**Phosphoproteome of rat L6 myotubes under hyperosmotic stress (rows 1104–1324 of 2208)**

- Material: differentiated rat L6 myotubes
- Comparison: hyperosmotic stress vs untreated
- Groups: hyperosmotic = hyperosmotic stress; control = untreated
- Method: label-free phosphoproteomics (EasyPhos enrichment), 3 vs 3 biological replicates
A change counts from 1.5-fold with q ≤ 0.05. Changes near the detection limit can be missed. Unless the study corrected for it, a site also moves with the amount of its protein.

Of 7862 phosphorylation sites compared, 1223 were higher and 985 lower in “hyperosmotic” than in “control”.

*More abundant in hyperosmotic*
- Slc12a4 S964 Solute carrier family 12 member 4 [Q63632]  2.6-fold, 3/3 agree, q=0.003
- Arhgef12 S22 Rho guanine nucleotide exchange factor 12 [D3ZYR0]  2.6-fold, 3/3 agree, q=0.005
- Osbp S264 Oxysterol-binding protein [D4A9D8]  2.6-fold, 3/3 agree, q=0.01
- Dab2 S401 Disabled homolog 2 [O88797]  2.6-fold, 3/3 agree, q=0.01
- Plekhf2 S226 Pleckstrin homology domain-containing family F member 2 [B1WBV4]  2.6-fold, 3/3 agree, q=0.003
- Elac2 S800 Zinc phosphodiesterase ELAC protein 2 [Q8CGS5]  2.6-fold, 3/3 agree, q=0.03
- Ivns1abp S296 Influenza virus NS1A binding protein [A0A0G2QC03]  2.6-fold, 3/3 agree, q=0.005
- Tlk1 S77 Tousled-like kinase 1 [A0A0G2K920]  2.6-fold, 3/3 agree, q=0.007
- Neb S5249 Nebulin [F1M1J2]  2.6-fold, 3/3 agree, q=0.008
- Mybbp1a S1323 Myb-binding protein 1A [O35821]  2.6-fold, 3/3 agree, q=0.01
- Srrm2 T965 Serine/arginine repetitive matrix 2 [A0A0G2K2M9]  2.6-fold, 2/2 agree, q=0.01
- Neb S5246 Nebulin [F1M1J2]  2.6-fold, 3/3 agree, q=0.008
- Stmn1 S38 Stathmin [P13668]  2.6-fold, 3/3 agree, q=0.02
- Arhgap35 S773 Rho GTPase-activating protein 35 [P81128]  2.6-fold, 3/3 agree, q=0.005
- Snx33 S172 Sorting nexin [D4A3X7]  2.6-fold, 3/3 agree, q=0.006
- Kiaa0232 S1198 KIAA0232 homolog [D3ZYT3]  2.6-fold, 3/3 agree, q=0.008
- Sntb1 S225 Beta-1-syntrophin [D3ZWC6]  2.6-fold, 2/2 agree, q=0.05
- Retreg3 S320 Fam134c protein [B2GV94]  2.6-fold, 3/3 agree, q=0.01
- Ensa S109 Alpha-endosulfine [P60841]  2.6-fold, 3/3 agree, q=0.01
- Tcf12 S83 Transcription factor 12 [P51514]  2.6-fold, 3/3 agree, q=0.02
- Maf1 S75 Repressor of RNA polymerase III transcription MAF1 homolog [Q5XIH0]  2.6-fold, 3/3 agree, q=0.004
- Ranbp2 S1677 and/or S1680 E3 SUMO-protein ligase RanBP2 [D4A054]  2.6-fold, 3/3 agree, q=0.005
- Irs1 S522 and/or T525 Insulin receptor substrate 1 [P35570]  2.6-fold, 3/3 agree, q=0.006
- Arhgap35 S589 Rho GTPase-activating protein 35 [P81128]  2.6-fold, 3/3 agree, q=0.008
- Mypn S189 Myopalladin [D4A7X7]  2.6-fold, 3/3 agree, q=0.003
- Nap1l4 S5 Nucleosome assembly protein 1-like 4 [Q5U2Z3]  2.6-fold, 3/3 agree, q=0.01
- Prkaa1/Prkaa2 T183 5'-AMP-activated protein kinase catalytic subunit alpha-1 [P54645]  2.6-fold, 2/2 agree, q=0.02
- Rps6ka4 S343 and/or S347 Ribosomal protein S6 kinase [D3ZSB7]  2.6-fold, 3/3 agree, q=0.002
- Pard3 S1259 Partitioning defective 3 homolog [Q9Z340]  2.6-fold, 3/3 agree, q=0.04
- Macf1 T5014 Microtubule-actin cross-linking factor 1 [D3ZHV2]  2.6-fold, 3/3 agree, q=0.01
- Nrde2 S66 and/or S69 NRDE-2, necessary for RNA interference, domain containing [D3ZDR9]  2.6-fold, 3/3 agree, q=0.006
- Tfg S194 TRK-fused gene protein [Q4R1A4]  2.6-fold, 3/3 agree, q=0.01
- Ahnak2 S5115 [F1LUD3]  2.6-fold, 3/3 agree, q=0.002
- Asap1 S851 and/or S855 Arf-GAP with SH3 domain, ANK repeat and PH domain-containing protein 1 [Q1AAU6]  2.6-fold, 3/3 agree, q=0.003
- Ahnak S222 AHNAK nucleoprotein [A0A0G2JUA5]  2.6-fold, 3/3 agree, q=0.05
- Cacnb1 S193 Voltage-dependent L-type calcium channel subunit beta-1 [P54283]  2.6-fold, 3/3 agree, q=0.04
- Map4 S827 Microtubule-associated protein 4 [Q5M7W5]  2.5-fold, 2/2 agree, q=0.01
- Rasa3 S809 Ras GTPase-activating protein 3 [Q9QYJ2]  2.5-fold, 3/3 agree, q=0.01
- Rell1 S230 and/or S233 RELT-like 1 [A0A096MJ67]  2.5-fold, 2/2 agree, q=0.008
- Matr3 S4 Matrin-3 [P43244]  2.5-fold, 3/3 agree, q=0.007
- Gphn S283 Gephyrin [Q03555]  2.5-fold, 3/3 agree, q=0.02
- Frs2 S327 Fibroblast growth factor receptor substrate 2 [D4A244]  2.5-fold, 3/3 agree, q=0.006
- Ppp3cb S479 Serine/threonine-protein phosphatase 2B catalytic subunit beta isoform [P20651]  2.5-fold, 3/3 agree, q=0.01
- Dmxl2 S2397 Dmx-like 2 [F1M3W5]  2.5-fold, 3/3 agree, q=0.03
- Ythdf2 S5 YTH domain-containing family protein [E9PU11]  2.5-fold, 3/3 agree, q=0.003
- Ythdf2 S2 YTH domain-containing family protein [E9PU11]  2.5-fold, 3/3 agree, q=0.003
- Bcl6 S344 BCL6, transcription repressor [B2GUV8]  2.5-fold, 3/3 agree, q=0.02
- Xrn2 S448 5'-3' exoribonuclease [D4A914]  2.5-fold, 3/3 agree, q=0.004
- Elac2 S813 Zinc phosphodiesterase ELAC protein 2 [Q8CGS5]  2.5-fold, 3/3 agree, q=0.01
- Nfix S265 Nuclear factor 1 [F2Z3R4]  2.5-fold, 3/3 agree, q=0.01
- Cirbp S163 Cold-inducible RNA-binding protein [P60825]  2.5-fold, 3/3 agree, q=0.01
- Ablim1 S139 Actin-binding LIM protein 1 [A0A0G2JW01]  2.5-fold, 3/3 agree, q=0.002
- Tshz3 S453 Teashirt homolog 3 [D3ZKB9]  2.5-fold, 2/2 agree, q=0.02
- Rps6kc1 S559 non-specific serine/threonine protein kinase [D3Z991]  2.5-fold, 3/3 agree, q=0.002
- Rps6kc1 S562 non-specific serine/threonine protein kinase [D3Z991]  2.5-fold, 3/3 agree, q=0.002
- Pikfyve S324 1-phosphatidylinositol 3-phosphate 5-kinase [D3ZYT8]  2.5-fold, 3/3 agree, q=0.003
- Hnrnpa1 S2 Heterogeneous nuclear ribonucleoprotein A1 [P04256]  2.5-fold, 3/3 agree, q=0.009
- Ehbp1 S652 EH domain binding protein 1 [F1LVX2]  2.5-fold, 2/2 agree, q=0.03
- Osbpl11 S188 Oxysterol-binding protein [B5DF74]  2.5-fold, 3/3 agree, q=0.003
- Abi1 S238 Abl interactor 1 [Q9QZM5]  2.5-fold, 3/3 agree, q=0.008
- Ttc28 S2127 Tetratricopeptide repeat domain 28 [D3ZXP1]  2.5-fold, 3/3 agree, q=0.004
- Ube4b S31 Ubiquitin conjugation factor E4 [F1M8V2]  2.5-fold, 3/3 agree, q=0.003
- Rbm33 S1024 RNA-binding protein 33 [D3ZTA8]  2.5-fold, 3/3 agree, q=0.009
- Tshz3 S444 Teashirt homolog 3 [D3ZKB9]  2.5-fold, 2/2 agree, q=0.02
- Ssbp3 S328 Single-stranded DNA-binding protein 3 [Q9R050]  2.5-fold, 3/3 agree, q=0.003
- Ndrg2 S335 Protein NDRG2 [Q8VBU2]  2.5-fold, 3/3 agree, q=0.005
- Ahnak S2333 AHNAK nucleoprotein [A0A0G2JUA5]  2.5-fold, 3/3 agree, q=0.02
- Aak1 S619 AP2-associated protein kinase 1 [P0C1X8]  2.5-fold, 3/3 agree, q=0.003
- Synpo2l S893 Synaptopodin 2-like [D3ZZ68]  2.5-fold, 3/3 agree, q=0.02
- H1-5/H1-4/H1-6 S103 Histone H1.5 [D3ZBN0]  2.5-fold, 2/2 agree, q=0.02
- Tbc1d22a S164 TBC1 domain family, member 22a [D3Z994]  2.5-fold, 3/3 agree, q=0.002
- Ldb3 S243 LIM domain binding 3 [A0A096MJ01]  2.5-fold, 3/3 agree, q=0.005
- Foxk1 S122 Forkhead box protein K1 [D3ZU55]  2.5-fold, 3/3 agree, q=0.01
- Efr3a S360 Protein EFR3 homolog A [D4ADS9]  2.5-fold, 3/3 agree, q=0.008
- Cdv3 S90 Protein CDV3 homolog [Q5XIM5]  2.5-fold, 3/3 agree, q=0.008
- Plekha7 S827 and/or S831 Pleckstrin homology domain containing A7 [A0A0G2K6Z8]  2.5-fold, 3/3 agree, q=0.01
- Maged2 S2 Melanoma-associated antigen D1 [Q3B7U1]  2.5-fold, 2/2 agree, q=0.009
- Maged2 S5 Melanoma-associated antigen D1 [Q3B7U1]  2.5-fold, 2/2 agree, q=0.009
- Gsk3b S9 Glycogen synthase kinase-3 beta [P18266]  2.5-fold, 3/3 agree, q=0.003
- Mtmr1 S663 phosphatidylinositol-3,5-bisphosphate 3-phosphatase [D3ZKK5]  2.5-fold, 3/3 agree, q=0.02
- H1-4 S36 Histone H1.4 [P15865]  2.5-fold, 3/3 agree, q=0.003
- Ldlrad3 S302 Low-density lipoprotein receptor class A domain-containing protein 3 [F1LXB2]  2.4-fold, 3/3 agree, q=0.04
- Ldlrad3 S299 Low-density lipoprotein receptor class A domain-containing protein 3 [F1LXB2]  2.4-fold, 3/3 agree, q=0.04
- Pdcd4 S457 Programmed cell death protein 4 [Q9JID1]  2.4-fold, 3/3 agree, q=0.01
- Lmnb2 S33 Lamin B2 [D3ZLC1]  2.4-fold, 3/3 agree, q=0.002
- AABR07034438.1 S214 UBX domain-containing protein 7 [D3ZCR9]  2.4-fold, 3/3 agree, q=0.02
- Fxr2 S416 Fxr2 protein [B1H2A6]  2.4-fold, 3/3 agree, q=0.004
- Foxk1 S126 Forkhead box protein K1 [D3ZU55]  2.4-fold, 3/3 agree, q=0.01
- Ubap2l S116 [A0A0G2JYC6]  2.4-fold, 3/3 agree, q=0.05
- Sf3b2 S290 Splicing factor 3b, subunit 2 [D3ZMS1]  2.4-fold, 3/3 agree, q=0.003
- Tp53bp1 S1103 TP53-binding protein 1 [F1M842]  2.4-fold, 3/3 agree, q=0.01
- Tp53bp1 S1106 TP53-binding protein 1 [F1M842]  2.4-fold, 3/3 agree, q=0.01
- Dennd2b S585 DENN domain containing 2B [D4A9H6]  2.4-fold, 3/3 agree, q=0.009
- Eif4b S425 Eukaryotic translation initiation factor 4B [Q5RKG9]  2.4-fold, 3/3 agree, q=0.007
- A0A0G2K426 S32 and/or S35  2.4-fold, 3/3 agree, q=0.003
- Sox6 S439 Transcription factor SOX-6 [A0A0G2JTZ2]  2.4-fold, 3/3 agree, q=0.02
- Sec22b S175 Vesicle-trafficking protein SEC22b [Q4KM74]  2.4-fold, 2/2 agree, q=0.009
- Cald1 S170 Non-muscle caldesmon [Q62736]  2.4-fold, 3/3 agree, q=0.03
- Kif5b S945 Kinesin-1 heavy chain [Q2PQA9]  2.4-fold, 3/3 agree, q=0.004
- Arhgef5 S601 Rho guanine nucleotide exchange factor 5 [E9PT59]  2.4-fold, 3/3 agree, q=0.004
- Zc3hav1 S544 Zinc finger CCCH-type antiviral protein 1 [Q8K3Y6]  2.4-fold, 3/3 agree, q=0.02
- Dennd4c S986 DENN domain containing 4C [A0A0G2K089]  2.4-fold, 3/3 agree, q=0.01
- Tagln2 S163 Transgelin-2 [Q5XFX0]  2.4-fold, 3/3 agree, q=0.006
- Pxn S140 Paxillin [Q66H76]  2.4-fold, 2/2 agree, q=0.02
- Filip1l S1050 Filamin A interacting protein 1-like [D4A900]  2.4-fold, 3/3 agree, q=0.003
- Ahnak2 S5261 [F1LUD3]  2.4-fold, 3/3 agree, q=0.003
- Rbm20 S1190 RNA-binding protein 20 [E9PT37]  2.4-fold, 3/3 agree, q=0.04
- Rad23b T159 UV excision repair protein RAD23 homolog B [Q4KMA2]  2.4-fold, 3/3 agree, q=0.004
- Lmnb2 S28 Lamin B2 [D3ZLC1]  2.4-fold, 3/3 agree, q=0.003
- Phkb S19 Phosphorylase b kinase regulatory subunit [A0A0G2K9C8]  2.4-fold, 3/3 agree, q=0.004

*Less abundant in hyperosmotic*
- Osbpl3 S436 Oxysterol-binding protein [D3ZHZ3]  2.3-fold, 3/3 agree, q=0.01
- Ehbp1 S416 EH domain binding protein 1 [F1LVX2]  2.3-fold, 3/3 agree, q=0.01
- Leo1 S209 and/or S217 RNA polymerase-associated protein LEO1 [Q641X2]  2.3-fold, 3/3 agree, q=0.04
- Carhsp1 S30 Calcium-regulated heat stable protein 1 [Q9WU49]  2.3-fold, 3/3 agree, q=0.005
- Ppp2r5e S33 Serine/threonine-protein phosphatase 2A 56 kDa regulatory subunit [D3ZHI9]  2.3-fold, 3/3 agree, q=0.003
- Dmxl1 S2396 DmX-like protein 1 [D4AA13]  2.2-fold, 2/2 agree, q=0.02
- Lsp1 S181 Lymphocyte specific 1, isoform CRA_a [Q4QQV6]  2.2-fold, 2/2 agree, q=0.02
- Zdhhc8 S624 Palmitoyltransferase [Q2THW6]  2.2-fold, 3/3 agree, q=0.03
- Zdhhc8 S627 Palmitoyltransferase [Q2THW6]  2.2-fold, 3/3 agree, q=0.03
- Chd3 S1433 and/or S1437 Chromodomain helicase DNA binding protein 3 [F1LPP8]  2.2-fold, 3/3 agree, q=0.01
- Anln S596 Anillin [M0RDG0]  2.2-fold, 3/3 agree, q=0.005
- Eps15l1 S255 Epidermal growth factor receptor substrate 15-like 1 [D3ZJR1]  2.2-fold, 3/3 agree, q=0.01
- Trpm7 S1406 Transient receptor potential cation channel subfamily M member 7 [Q925B3]  2.2-fold, 3/3 agree, q=0.01
- Lima1 S653 LIM domain and actin-binding protein 1 [F1LR10]  2.2-fold, 2/2 agree, q=0.04
- Trappc12 S309 Trafficking protein particle complex subunit 12 [D3ZE49]  2.2-fold, 3/3 agree, q=0.006
- Yju2 S211 and/or S213 Splicing factor YJU2 [A2VD11]  2.2-fold, 3/3 agree, q=0.03
- Sik1 S577 Serine/threonine-protein kinase SIK1 [Q9R1U5]  2.2-fold, 3/3 agree, q=0.03
- Tmf1 S928 TATA element modulatory factor 1 [A0A0G2JZ48]  2.2-fold, 3/3 agree, q=0.005
- Tcf20 S616 Transcription factor 20 [D3ZG21]  2.2-fold, 3/3 agree, q=0.02
- Ttc7a S697 Tetratricopeptide repeat protein 7A [B4F7D1]  2.2-fold, 3/3 agree, q=0.03
- Lsp1 S169 Lymphocyte specific 1, isoform CRA_a [Q4QQV6]  2.2-fold, 2/2 agree, q=0.05
- Lsp1 T167 Lymphocyte specific 1, isoform CRA_a [Q4QQV6]  2.2-fold, 2/2 agree, q=0.05
- Baz1a T1332 Bromodomain adjacent to zinc finger domain protein 1A [F1M4U9]  2.2-fold, 2/2 agree, q=0.01
- Cdc42bpb S1692 Serine/threonine-protein kinase MRCK beta [Q7TT49]  2.2-fold, 3/3 agree, q=0.01
- Deptor S244 DEP domain containing MTOR-interacting protein [F1M8Y4]  2.2-fold, 3/3 agree, q=0.01
- Map4k4 S606 non-specific serine/threonine protein kinase [A0A0G2K7W4]  2.2-fold, 3/3 agree, q=0.007
- Akap12 S683 and/or S685 A-kinase anchor protein 12 [Q5QD51]  2.2-fold, 3/3 agree, q=0.03
- Eif2a T516 Eukaryotic translation initiation factor 2A [D3ZUV3]  2.2-fold, 3/3 agree, q=0.02
- Slc16a1 S210 Monocarboxylate transporter 1 [P53987]  2.2-fold, 3/3 agree, q=0.01
- Ahnak S5417 AHNAK nucleoprotein [A0A0G2JUA5]  2.2-fold, 3/3 agree, q=0.004
- Ppfia1 S667 PTPRF interacting protein alpha 1 [D3ZZ81]  2.2-fold, 3/3 agree, q=0.02
- Sltm S554 SAFB-like transcription modulator [A0A0G2K904]  2.2-fold, 3/3 agree, q=0.009
- Psip1 S116 PC4 and SFRS1-interacting protein [Q812D1]  2.2-fold, 3/3 agree, q=0.03
- Itprid2 S740 ITPR interacting domain containing 2 [D3ZLC3]  2.2-fold, 2/2 agree, q=0.01
- Pdxdc1 S624 Pyridoxal-dependent decarboxylase domain-containing protein 1 [A0A0G2K7V9]  2.2-fold, 3/3 agree, q=0.02
- Ctps1 S571 CTP synthase [B1WC02]  2.2-fold, 2/2 agree, q=0.03
- Srrm1 S558 and/or S560 Serine/arginine repetitive matrix protein 1 [B2RYB3]  2.2-fold, 3/3 agree, q=0.009
- Pola2 T130 DNA polymerase alpha subunit B [O89043]  2.2-fold, 3/3 agree, q=0.008
- Phf2 S419 GRC5 [F1LWX5]  2.2-fold, 2/2 agree, q=0.03
- Tomm34 S186 Mitochondrial import receptor subunit TOM34 [Q3KRD5]  2.2-fold, 3/3 agree, q=0.02
- Clock S406 and/or S408 Circadian locomoter output cycles protein kaput [Q9WVS9]  2.2-fold, 2/2 agree, q=0.04
- Ripor1 T351 Rho family-interacting cell polarization regulator 1 [Q4FZU8]  2.2-fold, 2/2 agree, q=0.02
- Mki67 T1366 Marker of proliferation Ki-67 [D4A0Y6]  2.2-fold, 3/3 agree, q=0.02
- Ctnnd1 T900 Catenin delta 1 [D3ZZZ9]  2.2-fold, 3/3 agree, q=0.02
- Spp1 S180 Osteopontin [P08721]  2.2-fold, 3/3 agree, q=0.01
- Palm T141 Paralemmin-1 [Q920Q0]  2.1-fold, 3/3 agree, q=0.007
- Lima1 S59 LIM domain and actin-binding protein 1 [F1LR10]  2.1-fold, 2/2 agree, q=0.03
- Lmna S604 Prelamin-A/C [P48679]  2.1-fold, 2/2 agree, q=0.01
- Bag3 S267 and/or S271 [Q5U2U8]  2.1-fold, 3/3 agree, q=0.007
- Upf1 S1111 Regulator of nonsense transcripts 1 [F1LY19]  2.1-fold, 3/3 agree, q=0.03
- Trim3 S437 Tripartite motif-containing protein 3 [O70277]  2.1-fold, 3/3 agree, q=0.01
- LOC691418 S37 [D3ZEE8]  2.1-fold, 3/3 agree, q=0.04
- Pdlim4 S118 PDZ and LIM domain protein 4 [P36202]  2.1-fold, 3/3 agree, q=0.01
- Srrm2 S1721 and/or S1723 Serine/arginine repetitive matrix 2 [A0A0G2K2M9]  2.1-fold, 3/3 agree, q=0.05
- Ahnak S4893 AHNAK nucleoprotein [A0A0G2JUA5]  2.1-fold, 3/3 agree, q=0.007
- Mcrs1 S22 Microspherule protein 1 [G3V9E0]  2.1-fold, 3/3 agree, q=0.006
- Cdk12 S317 Cyclin-dependent kinase 12 [Q3MJK5]  2.1-fold, 2/2 agree, q=0.04
- Sipa1l1 S1220 Signal-induced proliferation-associated 1-like protein 1 [O35412]  2.1-fold, 3/3 agree, q=0.04
- Map1a S1757 Microtubule-associated protein 1A [P34926]  2.1-fold, 3/3 agree, q=0.005
- Ddx20 S672 Probable ATP-dependent RNA helicase DDX20 [F1MAM8]  2.1-fold, 3/3 agree, q=0.004
- Kiaa0232 S1082 and/or S1084 KIAA0232 homolog [D3ZYT3]  2.1-fold, 2/2 agree, q=0.01
- Daam1 S916 Dishevelled associated activator of morphogenesis 1 [D4ABM3]  2.1-fold, 2/2 agree, q=0.04
- Daam1 S917 Dishevelled associated activator of morphogenesis 1 [D4ABM3]  2.1-fold, 2/2 agree, q=0.04
- Arpp21 S419 cAMP regulated phosphoprotein 21 [D3ZQR3]  2.1-fold, 3/3 agree, q=0.01
- Mcrs1 S20 Microspherule protein 1 [G3V9E0]  2.1-fold, 2/2 agree, q=0.04
- Rbm14 S527 RNA-binding protein 14 [M0R9Q1]  2.1-fold, 3/3 agree, q=0.01
- Fam219b S125 and/or S127 Family with sequence similarity 219, member B [A0A0G2JWV6]  2.1-fold, 3/3 agree, q=0.01
- Camsap2 S425 and/or S429 Calmodulin-regulated spectrin-associated protein 2 [D4AEC2]  2.1-fold, 3/3 agree, q=0.04
- Arpp21 S298 and/or S301 cAMP regulated phosphoprotein 21 [D3ZQR3]  2.1-fold, 3/3 agree, q=0.007
- Ttc7b S368 Tetratricopeptide repeat domain 7B [F1LUY5]  2.1-fold, 2/2 agree, q=0.01
- Srpk3 S352 non-specific serine/threonine protein kinase [A0A0G2KAH6]  2.1-fold, 3/3 agree, q=0.005
- Hmga2 S44 High mobility group AT-hook 2 [O88791]  2.1-fold, 3/3 agree, q=0.005
- Spp1 S183 Osteopontin [P08721]  2.1-fold, 3/3 agree, q=0.01
- Niban2 S641 Protein Niban 2 [B4F7E8]  2.1-fold, 3/3 agree, q=0.03
- Niban2 S645 Protein Niban 2 [B4F7E8]  2.1-fold, 3/3 agree, q=0.03
- Cbarp S46 and/or S52 CACN subunit beta associated regulatory protein [F1MAS1]  2.1-fold, 3/3 agree, q=0.03
- Styxl2 S504 Serine/threonine/tyrosine interacting like 2 [D3ZRM0]  2.1-fold, 3/3 agree, q=0.03
- Luc7l3 S414 Luc7-like protein [D3ZFB2]  2.1-fold, 3/3 agree, q=0.02
- Rb1cc1 S229 RB1-inducible coiled-coil protein 1 [D3ZHK4]  2.1-fold, 3/3 agree, q=0.04
- Pcm1 S68 Pericentriolar material 1 [A0A0G2K0X1]  2.1-fold, 3/3 agree, q=0.01
- Srsf7 S192 Serine/arginine-rich splicing factor 7 [D4A720]  2.1-fold, 2/2 agree, q=0.03
- Csnk1d S384 Casein kinase I isoform delta [Q06486]  2.1-fold, 3/3 agree, q=0.01
- Zc3h13 S368 Zinc finger CCCH type containing 13 [E9PSN4]  2.1-fold, 3/3 agree, q=0.01
- Ehbp1l1 S191 EH domain binding protein 1-like 1 [A0A0G2K6R8]  2.1-fold, 3/3 agree, q=0.01
- Farp1 S23 FERM, ARHGEF and pleckstrin domain-containing protein 1 [F1LYQ8]  2.1-fold, 3/3 agree, q=0.004
- Atn1 S79 Atrophin-1 [P54258]  2.1-fold, 3/3 agree, q=0.01
- Atn1 S77 Atrophin-1 [P54258]  2.1-fold, 3/3 agree, q=0.01
- Cdc14a S586 Dual specificity protein phosphatase CDC14A [E9PSZ9]  2.1-fold, 3/3 agree, q=0.01
- Nes S1046 Nestin [P21263]  2.1-fold, 2/2 agree, q=0.03
- Anks1a S599 Ankyrin repeat and sterile alpha motif domain containing 1A [A0A0G2K2G7]  2.1-fold, 3/3 agree, q=0.03
- Bcl11b S423 and/or S424 BCL11 transcription factor B [H9N1L3]  2.1-fold, 3/3 agree, q=0.006
- Tns1 Y1499 Tensin 1 [F1LN42]  2.1-fold, 3/3 agree, q=0.01
- Cdc42ep2 S137 and/or S141 Cdc42 effector protein 2 [Q5PQP4]  2-fold, 2/2 agree, q=0.04
- Zbtb44 S161 Zinc finger and BTB domain-containing protein 44 [Q3SWU4]  2-fold, 3/3 agree, q=0.03
- Speg S493 Striated muscle-specific serine/threonine-protein kinase [Q63638]  2-fold, 2/2 agree, q=0.02
- Speg S490 Striated muscle-specific serine/threonine-protein kinase [Q63638]  2-fold, 2/2 agree, q=0.02
- Larp4b S524 La ribonucleoprotein 4B [D3ZF45]  2-fold, 2/2 agree, q=0.009
- Plpp1 S263 Phospholipid phosphatase 1 [O08564]  2-fold, 3/3 agree, q=0.04
- Cpd T1366 Carboxypeptidase D [Q9JHW1]  2-fold, 3/3 agree, q=0.02
- Cblb S476 E3 ubiquitin-protein ligase CBL-B [Q8K4S7]  2-fold, 3/3 agree, q=0.03
- Fam171a2 S666 Family with sequence similarity 171, member A2 [D3ZT47]  2-fold, 3/3 agree, q=0.02
- Plekho2 S238 Pleckstrin homology domain containing O2 [D3Z9K4]  2-fold, 3/3 agree, q=0.03
- Dcaf6 T723 and/or S726 DDB1- and CUL4-associated factor 6 [D4A8L4]  2-fold, 3/3 agree, q=0.04
- Camk2g T380 Calcium/calmodulin-dependent protein kinase type II subunit gamma [P11730]  2-fold, 3/3 agree, q=0.02
- Snip1 S93 Smad nuclear interacting protein 1 [Q5M9G6]  2-fold, 3/3 agree, q=0.02
- Zeb2 S707 Zinc finger E-box binding homeobox 2 [E9PTC3]  2-fold, 3/3 agree, q=0.03
- Zeb2 S705 Zinc finger E-box binding homeobox 2 [E9PTC3]  2-fold, 3/3 agree, q=0.03
- Bud13 S340 and/or S343 BUD13 homolog [Q4QQU1]  2-fold, 3/3 agree, q=0.02
- Mapt S715 Microtubule-associated protein tau [P19332]  2-fold, 3/3 agree, q=0.01
- Srrm1 S461 Serine/arginine repetitive matrix protein 1 [B2RYB3]  2-fold, 3/3 agree, q=0.02
- Cpd T1368 Carboxypeptidase D [Q9JHW1]  2-fold, 3/3 agree, q=0.02